Title: mscL (Large-conductance mechanosensitive channel) in Bordetella pertussis

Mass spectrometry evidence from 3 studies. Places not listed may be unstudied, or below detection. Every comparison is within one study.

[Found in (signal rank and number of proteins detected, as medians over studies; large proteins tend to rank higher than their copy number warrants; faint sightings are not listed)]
* cultured cells [rank 570 of 1900 (2 studies)]

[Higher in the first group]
* iron-depleted vs iron-replete medium, wild type — Bordetella pertussis Tohama I cultured in Steiner-Scholte medium — quantified only in WT iron-depleted (n=4)
* iron-depleted vs iron-replete medium, hfq mutant — Bordetella pertussis Tohama I cultured in Steiner-Scholte medium — quantified only in hfq mutant iron-depleted (n=4)